# Mouse 661W cells after 6 hours of 50 µM hydrogen peroxide compared with untreated cells

Here 661W cells, a mouse retinal line with cone photoreceptor features, were treated with 50 µM hydrogen peroxide for 6 hours. This dose induces sustained oxidative stress, which activates antioxidant defences such as the NRF2 pathway and can push cells toward autophagy, senescence or death.

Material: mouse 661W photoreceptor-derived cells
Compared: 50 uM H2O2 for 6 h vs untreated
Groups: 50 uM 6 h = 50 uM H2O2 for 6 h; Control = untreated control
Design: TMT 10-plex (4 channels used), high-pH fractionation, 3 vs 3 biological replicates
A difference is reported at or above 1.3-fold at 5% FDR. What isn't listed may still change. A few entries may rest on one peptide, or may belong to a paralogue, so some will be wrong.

Of 4588 proteins tested, 14 were higher and 20 lower in “50 uM 6 h” than in “Control”.

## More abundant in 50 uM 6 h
Mt2  2.5x
Hmox1  2x
Zfp36l2  1.9x
Gm20547  1.8x
C4b  1.7x
Sqstm1  1.7x
Pqbp1  1.6x
Mvp  1.6x
Mcfd2  1.5x
Ifrd1  1.5x
Map1lc3b  1.4x
Atp5if1  1.4x
Fam107b  1.3x
Mme  1.3x

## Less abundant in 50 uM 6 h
Pdcd4  4.1x
Pja1  2.8x
Dido1  2.3x
Sumo1  1.7x
Sparc  1.6x
Lbp  1.6x
Ccn1  1.6x
Fads2  1.5x
Lgmn  1.5x
Nmt2  1.4x
Thbs1  1.4x
H1-3  1.4x
App  1.4x
Cst3  1.4x
Cpe  1.3x
Postn  1.3x
Npm1  1.3x
Ptprf  1.3x
Fstl1  1.3x
Sdf4  1.3x

Metallothionein-2, heme oxygenase 1 and sequestosome-1 (p62) increase, a typical antioxidant response in which the latter two are NRF2 targets, alongside the autophagy marker LC3B. Programmed cell death protein 4 shows the largest decrease, and several secreted or matrix proteins (SPARC, thrombospondin-1, periostin, cystatin-C) are lower. Because the cells grow in serum, a decrease of lipopolysaccharide-binding protein may partly reflect serum-derived protein rather than cellular synthesis.